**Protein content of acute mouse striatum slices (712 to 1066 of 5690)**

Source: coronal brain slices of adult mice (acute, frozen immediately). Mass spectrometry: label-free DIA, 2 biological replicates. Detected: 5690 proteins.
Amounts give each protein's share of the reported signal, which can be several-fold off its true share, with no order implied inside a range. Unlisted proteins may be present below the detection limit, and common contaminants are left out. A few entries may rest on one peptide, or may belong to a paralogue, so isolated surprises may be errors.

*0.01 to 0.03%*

| Symbol | Description |
| --- | --- |
| Aak1 | AP2-associated protein kinase 1 |
| Abi2 | Abl interactor 2 |
| Acaa2 | 3-ketoacyl-CoA thiolase, mitochondrial |
| Acat2 | Acetyl-CoA acetyltransferase, cytosolic |
| Acly | ATP-citrate synthase |
| Acot13 | Acyl-coenzyme A thioesterase 13 |
| Acp1 | Low molecular weight phosphotyrosine protein phosphatase |
| Acsbg1 | Long-chain-fatty-acid--CoA ligase ACSBG1 |
| Actn2 | Alpha-actinin-2 |
| Actn4 | Alpha-actinin-4 |
| Actr1b | Beta-centractin |
| Actr3b | Actin-related protein 3B |
| Adk | Adenosine kinase |
| Agk | Acylglycerol kinase, mitochondrial |
| Ahsa1 | Activator of 90 kDa heat shock protein ATPase homolog 1 |
| Akr1b1 | Aldo-keto reductase family 1 member B1 |
| Aldh7a1 | Alpha-aminoadipic semialdehyde dehydrogenase |
| Anks1a | Ankyrin repeat and SAM domain-containing protein 1A |
| Anks1b | Ankyrin repeat and sterile alpha motif domain-containing protein 1B |
| Anp32a | Acidic leucine-rich nuclear phosphoprotein 32 family member A |
| Ap3b2 | AP-3 complex subunit beta-2 |
| Arf5 | ADP-ribosylation factor 5 |
| Arhgap1 | Rho GTPase-activating protein 1 |
| Arl6ip5 | PRA1 family protein 3 |
| Arl8a | ADP-ribosylation factor-like protein 8A |
| Arpc5 | Actin-related protein 2/3 complex subunit 5 |
| Arpp21 | cAMP-regulated phosphoprotein 21 |
| Atp5mj | ATP synthase F(0) complex subunit j, mitochondrial |
| Atp5mk | ATP synthase F(0) complex subunit k, mitochondrial |
| Atp6v1g1 | V-type proton ATPase subunit G 1 |
| Bcas1 | Breast carcinoma-amplified sequence 1 homolog |
| Bclaf1 | Bcl-2-associated transcription factor 1 |
| Blmh | Bleomycin hydrolase |
| Bphl | Serine hydrolase BPHL |
| Bpnt1 | 3'(2'),5'-bisphosphate nucleotidase 1 |
| Bsg | Basigin |
| C1qa | Complement C1q subcomponent subunit A |
| C2cd2l | Phospholipid transfer protein C2CD2L |
| Cacna2d2 | Voltage-dependent calcium channel subunit alpha-2/delta-2 |
| Cacna2d3 | Voltage-dependent calcium channel subunit alpha-2/delta-3 |
| Calb2 | Calretinin |
| Camk4 | Calcium/calmodulin-dependent protein kinase type IV |
| Capn2 | Calpain-2 catalytic subunit |
| Cct4 | T-complex protein 1 subunit delta |
| Cct5 | T-complex protein 1 subunit epsilon |
| Cd9 | CD9 antigen |
| Cdc37 | Hsp90 co-chaperone Cdc37 |
| Cdk5 | Cyclin-dependent kinase 5 |
| Cds2 | Phosphatidate cytidylyltransferase 2 |
| Cfl2 | Cofilin-2 |
| Chchd6 | MICOS complex subunit Mic25 |
| Cntnap1 | Contactin-associated protein 1 |
| Cntnap2 | Contactin-associated protein-like 2 |
| Cops4 | COP9 signalosome complex subunit 4 |
| Coro1b | Coronin-1B |
| Cotl1 | Coactosin-like protein |
| Cox6a1 | Cytochrome c oxidase subunit 6A1, mitochondrial |
| Cpe | Carboxypeptidase E |
| Cpne5 | Copine-5 |
| Cpne6 | Copine-6 |
| Csnk2a1 | Casein kinase II subunit alpha |
| Csnk2b | Casein kinase II subunit beta |
| Cspg5 | Chondroitin sulfate proteoglycan 5 |
| Cst3 | Cystatin-C |
| Ctnna1 | Catenin alpha-1 |
| Ctnna2 | Catenin alpha-2 |
| Ctnnb1 | Catenin beta-1 |
| Ctsb | Cathepsin B |
| Ctsd | Cathepsin D |
| Cyb5b | Cytochrome b5 type B |
| Cyfip2 | Cytoplasmic FMR1-interacting protein 2 |
| Cyld | Ubiquitin carboxyl-terminal hydrolase CYLD |
| Cyria | CYFIP-related Rac1 interactor A |
| Dab2ip | Disabled homolog 2-interacting protein |
| Dbnl | Drebrin-like protein |
| Dclk1 | Serine/threonine-protein kinase DCLK1 |
| Dctn3 | Dynactin subunit 3 |
| Ddah2 | Putative hydrolase DDAH2 |
| Ddx17 | Probable ATP-dependent RNA helicase DDX17 |
| Ddx39b | Spliceosome RNA helicase Ddx39b |
| Ddx5 | Probable ATP-dependent RNA helicase DDX5 |
| Dek | Protein DEK |
| Dlg2 | Disks large homolog 2 |
| Dlgap3 | Disks large-associated protein 3 |
| Dmxl2 | DmX-like protein 2 |
| Dpp6 | A-type potassium channel modulatory protein DPP6 |
| Dst | Dystonin |
| Dync1i1 | Cytoplasmic dynein 1 intermediate chain 1 |
| Dync1li1 | Cytoplasmic dynein 1 light intermediate chain 1 |
| Dynll1 | Dynein light chain 1, cytoplasmic |
| Dynlrb1 | Dynein light chain roadblock-type 1 |
| Eef1a1 | Elongation factor 1-alpha 1 |
| Eef1b | Elongation factor 1-beta |
| Ehd3 | EH domain-containing protein 3 |
| Eif4a2 | Eukaryotic initiation factor 4A-II |
| Eif5a | Eukaryotic translation initiation factor 5A-1 |
| Elavl1 | ELAV-like protein 1 |
| Elob | Elongin-B |
| Ensa | Alpha-endosulfine |
| Eps15l1 | Epidermal growth factor receptor substrate 15-like 1 |
| Erh | Enhancer of rudimentary homolog |
| Ermn | Ermin |
| Erp29 | Endoplasmic reticulum resident protein 29 |
| Esd | S-formylglutathione hydrolase |
| Etfdh | Electron transfer flavoprotein-ubiquinone oxidoreductase, mitochondrial |
| Fahd2a | Oxaloacetate tautomerase Fahd2a, mitochondrial |
| Fam162a | Protein FAM162A |
| Fasn | Fatty acid synthase |
| Fbxl16 | F-box/LRR-repeat protein 16 |
| Fbxo2 | F-box only protein 2 |
| Fkbp2 | Peptidyl-prolyl cis-trans isomerase FKBP2 |
| Flot2 | Flotillin-2 |
| Ganab | Neutral alpha-glucosidase AB |
| Gdap1 | Ganglioside-induced differentiation-associated protein 1 |
| Gdap1l1 | Ganglioside-induced differentiation-associated protein 1-like 1 |
| Get3 | ATPase GET3 |
| Gfap | Glial fibrillary acidic protein |
| Git1 | ARF GTPase-activating protein GIT1 |
| Gja1 | Gap junction alpha-1 protein |
| Glod4 | Glyoxalase domain-containing protein 4 |
| Glrx | Glutaredoxin-1 |
| Gltp | Glycolipid transfer protein |
| Gnas | Protein ALEX |
| Gnb4 | Guanine nucleotide-binding protein subunit beta-4 |
| Gng4 | Guanine nucleotide-binding protein G(I)/G(S)/G(O) subunit gamma-4 |
| Gria2 | Glutamate receptor 2 |
| Grm2 | Metabotropic glutamate receptor 2 |
| Grm3 | Metabotropic glutamate receptor 3 |
| Gsk3a | Glycogen synthase kinase-3 alpha |
| Gsk3b | Glycogen synthase kinase-3 beta |
| Gsto1 | Glutathione S-transferase omega-1 |
| H2az2/H2az1 | Histone H2A.V |
| Hacd3 | Very-long-chain (3R)-3-hydroxyacyl-CoA dehydratase 3 |
| Hadh | Hydroxyacyl-coenzyme A dehydrogenase, mitochondrial |
| Has1 | Hyaluronan synthase 1 |
| Hdgfl3 | Hepatoma-derived growth factor-related protein 3 |
| Hepacam | Hepatic and glial cell adhesion molecule |
| Hibadh | 3-hydroxyisobutyrate dehydrogenase, mitochondrial |
| Hk2 | Hexokinase-2 |
| Hmgb1 | High mobility group protein B1 |
| Hnrnpl | Heterogeneous nuclear ribonucleoprotein L |
| Hnrnpm | Heterogeneous nuclear ribonucleoprotein M |
| Hp1bp3 | Heterochromatin protein 1-binding protein 3 |
| Hpcal1 | Hippocalcin-like protein 1 |
| Hsbp1 | Heat shock factor-binding protein 1 |
| Hsph1 | Heat shock protein 105 kDa |
| Iars2 | Isoleucine--tRNA ligase, mitochondrial |
| Il1r1 | Interleukin-1 receptor type 1 |
| Impa1 | Inositol monophosphatase 1 |
| Iqsec1 | IQ motif and SEC7 domain-containing protein 1 |
| Iqsec2 | IQ motif and SEC7 domain-containing protein 2 |
| Itpa | Inosine triphosphate pyrophosphatase |
| Itpr1 | Inositol 1,4,5-trisphosphate-gated calcium channel ITPR1 |
| Ivd | Isovaleryl-CoA dehydrogenase, mitochondrial |
| Kbtbd11 | Kelch repeat and BTB domain-containing protein 11 |
| Kcnab2 | Voltage-gated potassium channel subunit beta-2 |
| Kctd12 | BTB/POZ domain-containing protein KCTD12 |
| Khsrp | Far upstream element-binding protein 2 |
| Kif2a | Kinesin-like protein KIF2A |
| Kif5b | Kinesin-1 heavy chain |
| Klc2 | Kinesin light chain 2 |
| Kpnb1 | Importin subunit beta-1 |
| Lancl2 | LanC-like protein 2 |
| Lap3 | Cytosol aminopeptidase |
| Lgalsl | Galectin-related protein |
| Lin7a | Protein lin-7 homolog A |
| Lin7c | Protein lin-7 homolog C |
| Lynx1 | Ly-6/neurotoxin-like protein 1 |
| Maoa | Amine oxidase [flavin-containing] A |
| Maob | Amine oxidase [flavin-containing] B |
| Map1lc3a | Microtubule-associated protein 1 light chain 3 alpha |
| Map4 | Microtubule-associated protein 4 |
| Mcu | Calcium uniporter protein, mitochondrial |
| Mgst3 | Glutathione S-transferase 3, mitochondrial |
| Mpp2 | MAGUK p55 subfamily member 2 |
| Mrpl12 | Large ribosomal subunit protein bL12m |
| Mrpl13 | Large ribosomal subunit protein uL13m |
| Mtarc2 | Mitochondrial amidoxime reducing component 2 |
| Mtnd1 | NADH-ubiquinone oxidoreductase chain 1 |
| Mtx1 | Metaxin-1 |
| Myef2 | Myelin expression factor 2 |
| Myl6b | Myosin light chain 6B |
| Myl9 | Myosin regulatory light polypeptide 9 |
| Nap1l1 | Nucleosome assembly protein 1-like 1 |
| Nap1l4 | Nucleosome assembly protein 1-like 4 |
| Naxd | ATP-dependent (S)-NAD(P)H-hydrate dehydratase |
| Nceh1 | Neutral cholesterol ester hydrolase 1 |
| Nckap1 | Nck-associated protein 1 |
| Ncl | Nucleolin |
| Ncs1 | Neuronal calcium sensor 1 |
| Ndufa1 | NADH dehydrogenase [ubiquinone] 1 alpha subcomplex subunit 1 |
| Ndufa12 | NADH dehydrogenase [ubiquinone] 1 alpha subcomplex subunit 12 |
| Ndufa3 | NADH dehydrogenase [ubiquinone] 1 alpha subcomplex subunit 3 |
| Ndufa6 | NADH dehydrogenase [ubiquinone] 1 alpha subcomplex subunit 6 |
| Ndufa7 | NADH dehydrogenase [ubiquinone] 1 alpha subcomplex subunit 7 |
| Ndufb1 | NADH dehydrogenase [ubiquinone] 1 beta subcomplex subunit 1 |
| Ndufs4 | NADH dehydrogenase [ubiquinone] iron-sulfur protein 4, mitochondrial |
| Ndufv3 | NADH dehydrogenase [ubiquinone] flavoprotein 3, mitochondrial |
| Nedd8 | Ubiquitin-like protein NEDD8 |
| Nono | Non-POU domain-containing octamer-binding protein |
| Npm1 | Nucleophosmin |
| Nrcam | Neuronal cell adhesion molecule |
| Nsfl1c | NSFL1 cofactor p47 |
| Nt5c | 5'(3')-deoxyribonucleotidase, cytosolic type |
| Nudt3 | Diphosphoinositol polyphosphate phosphohydrolase 1 |
| Numbl | Numb-like protein |
| Nutf2 | Nuclear transport factor 2 |
| Ogt | UDP-N-acetylglucosamine--peptide N-acetylglucosaminyltransferase 110 kDa subunit |
| Ola1 | Obg-like ATPase 1 |
| Olfm1 | Noelin |
| Oxr1 | Oxidation resistance protein 1 |
| P4hb | Protein disulfide-isomerase |
| Pabpc1 | Polyadenylate-binding protein 1 |
| Pacsin2 | Protein kinase C and casein kinase substrate in neurons protein 2 |
| Paics | Bifunctional phosphoribosylaminoimidazole carboxylase/phosphoribosylaminoimidazole succinocarboxamide synthetase |
| Pak2 | Serine/threonine-protein kinase PAK 2 |
| Pals2 | Protein PALS2 |
| Pcca | Propionyl-CoA carboxylase alpha chain, mitochondrial |
| Pccb | Propionyl-CoA carboxylase beta chain, mitochondrial |
| Pdcd6 | Programmed cell death protein 6 |
| Pdhx | Pyruvate dehydrogenase protein X component, mitochondrial |
| Pgd | 6-phosphogluconate dehydrogenase, decarboxylating |
| Pgls | 6-phosphogluconolactonase |
| Pgm2l1 | Glucose 1,6-bisphosphate synthase |
| Pgrmc2 | Membrane-associated progesterone receptor component 2 |
| Pi4ka | Phosphatidylinositol 4-kinase alpha |
| Pip5k1a | Phosphatidylinositol 4-phosphate 5-kinase type-1 alpha |
| Pitpna | Phosphatidylinositol transfer protein alpha isoform |
| Pitpnb | Phosphatidylinositol transfer protein beta isoform |
| Pld3 | 5'-3' exonuclease PLD3 |
| Plec | Plectin |
| Ppfia3 | Liprin-alpha-3 |
| Ppme1 | Protein phosphatase methylesterase 1 |
| Ppp1cc | Serine/threonine-protein phosphatase PP1-gamma catalytic subunit |
| Ppp1r2 | Protein phosphatase inhibitor 2 |
| Ppp1r9b | Neurabin-2 |
| Ppp2r5e | Serine/threonine-protein phosphatase 2A 56 kDa regulatory subunit epsilon isoform |
| Prkar2a | cAMP-dependent protein kinase type II-alpha regulatory subunit |
| Prkcg | Protein kinase C gamma type |
| Prkcsh | Glucosidase 2 subunit beta |
| Prps2 | Ribose-phosphate pyrophosphokinase 2 |
| Psd3 | PH and SEC7 domain-containing protein 3 |
| Psma2 | Proteasome subunit alpha type-2 |
| Psma5 | Proteasome subunit alpha type-5 |
| Psma6 | Proteasome subunit alpha type-6 |
| Psmb2 | Proteasome subunit beta type-2 |
| Psmb6 | Proteasome subunit beta type-6 |
| Psmc4 | 26S proteasome regulatory subunit 6B |
| Pspc1 | Paraspeckle component 1 |
| Ptgr3 | Prostaglandin reductase-3 |
| Ptma | Prothymosin alpha |
| Rab5b | Ras-related protein Rab-5B |
| Rab5c | Ras-related protein Rab-5C |
| Rad23b | UV excision repair protein RAD23 homolog B |
| Ranbp1 | Ran-specific GTPase-activating protein |
| Rap1gap | Rap1 GTPase-activating protein 1 |
| Rap1gap2 | Rap1 GTPase-activating protein 2 |
| Rap2a | Ras-related protein Rap-2a |
| Rap2b | Ras-related protein Rap-2b |
| Rap2c | Ras-related protein Rap-2c |
| Rbmxl1 | RNA binding motif protein, X-linked-like-1 |
| Rdx | Radixin |
| Reep5 | Receptor expression-enhancing protein 5 |
| Rogdi | Protein rogdi homolog |
| Rpl10 | Large ribosomal subunit protein uL16 |
| Rpl10a | Large ribosomal subunit protein uL1 |
| Rpl12 | Large ribosomal subunit protein uL11 |
| Rpl13a | Large ribosomal subunit protein uL13 |
| Rpl14 | Large ribosomal subunit protein eL14 |
| Rpl19 | Large ribosomal subunit protein eL19 |
| Rpl22 | Large ribosomal subunit protein eL22 |
| Rpl26 | Large ribosomal subunit protein uL24 |
| Rpl3 | Large ribosomal subunit protein uL3 |
| Rpl34 | Large ribosomal subunit protein eL34 |
| Rpl36 | Large ribosomal subunit protein eL36 |
| Rpl4 | Large ribosomal subunit protein uL4 |
| Rpl7a | Large ribosomal subunit protein eL8 |
| Rpl8 | Large ribosomal subunit protein uL2 |
| Rplp0 | Large ribosomal subunit protein uL10 |
| Rps10 | Small ribosomal subunit protein eS10 |
| Rps12 | Small ribosomal subunit protein eS12 |
| Rps13 | Small ribosomal subunit protein uS15 |
| Rps15a | Small ribosomal subunit protein uS8 |
| Rps16 | Small ribosomal subunit protein uS9 |
| Rps18 | Small ribosomal subunit protein uS13 |
| Rps2 | Small ribosomal subunit protein uS5 |
| Rps21 | Small ribosomal subunit protein eS21 |
| Rps25 | Small ribosomal subunit protein eS25 |
| Rps28 | Small ribosomal subunit protein eS28 |
| Rps3 | Small ribosomal subunit protein uS3 |
| Rps3a | Small ribosomal subunit protein eS1 |
| Rps5 | Small ribosomal subunit protein uS7 |
| Rps7 | Small ribosomal subunit protein eS7 |
| Rps8 | Small ribosomal subunit protein eS8 |
| Rufy3 | Protein RUFY3 |
| Sars1 | Serine--tRNA ligase, cytoplasmic |
| Scn2a | Sodium channel protein type 2 subunit alpha |
| Scn2b | Sodium channel regulatory subunit beta-2 |
| Scn4b | Sodium channel regulatory subunit beta-4 |
| Sec14l2 | SEC14-like protein 2 |
| Set | Protein SET |
| Sfxn1 | Sideroflexin-1 |
| Sgta | Small glutamine-rich tetratricopeptide repeat-containing protein alpha |
| Sik3 | Serine/threonine-protein kinase SIK3 |
| Slc2a1 | Solute carrier family 2, facilitated glucose transporter member 1 |
| Slc30a3 | Probable proton-coupled zinc antiporter SLC30A3 |
| Slc32a1 | Vesicular inhibitory amino acid transporter |
| Slc44a1 | Choline transporter-like protein 1 |
| Slc44a2 | Choline transporter-like protein 2 |
| Slc6a1 | Sodium- and chloride-dependent GABA transporter 1 |
| Slc9a1 | Sodium/hydrogen exchanger 1 |
| Smap1 | Stromal membrane-associated protein 1 |
| Sncg | Gamma-synuclein |
| Spr | Sepiapterin reductase |
| Srcin1 | SRC kinase signaling inhibitor 1 |
| Sri | Sorcin |
| Srm | Spermidine synthase |
| Srr | Serine racemase |
| Srsf7 | Serine/arginine-rich splicing factor 7 |
| Sst | Somatostatin |
| Strn | Striatin |
| Stx12 | Syntaxin-12 |
| Stxbp5 | Syntaxin-binding protein 5 |
| Synpo | Synaptopodin |
| Tardbp | TAR DNA-binding protein 43 |
| Th | Tyrosine 3-monooxygenase |
| Them4 | Acyl-coenzyme A thioesterase THEM4 |
| Timm10 | Mitochondrial import inner membrane translocase subunit Tim10 |
| Tktl1 | Transketolase-like protein 1 |
| Tmem30a | Cell cycle control protein 50A |
| Tmem65 | Transmembrane protein 65 |
| Tmod1 | Tropomodulin-1 |
| Tmod2 | Tropomodulin-2 |
| Tollip | Toll-interacting protein |
| Tom1l2 | TOM1-like protein 2 |
| Tomm20 | Mitochondrial import receptor subunit TOM20 homolog |
| Tomm22 | Mitochondrial import receptor subunit TOM22 homolog |
| Tpd52l2 | Tumor protein D54 |
| Tpt1 | Translationally-controlled tumor protein |
| Txnl1 | Thioredoxin-like protein 1 |
| Ube2d2/Ube2d3 | Ubiquitin-conjugating enzyme E2 D2 |
| Ube2l3 | Ubiquitin-conjugating enzyme E2 L3 |
| Ube2m | NEDD8-conjugating enzyme Ubc12 |
| Ubqln2 | Ubiquilin-2 |
| Uchl3 | Ubiquitin carboxyl-terminal hydrolase isozyme L3 |
| Ufm1 | Ubiquitin-fold modifier 1 |
| Usp14 | Ubiquitin carboxyl-terminal hydrolase 14 |
| Vgf | Neurosecretory protein VGF |
| Vps26b | Vacuolar protein sorting-associated protein 26B |
| Wasf1 | Actin-binding protein WASF1 |
| Wbp2 | WW domain-binding protein 2 |
| Wdr37 | WD repeat-containing protein 37 |
| Wdr7 | WD repeat-containing protein 7 |
| Wfs1 | Wolframin |
| Wipf3 | WAS/WASL-interacting protein family member 3 |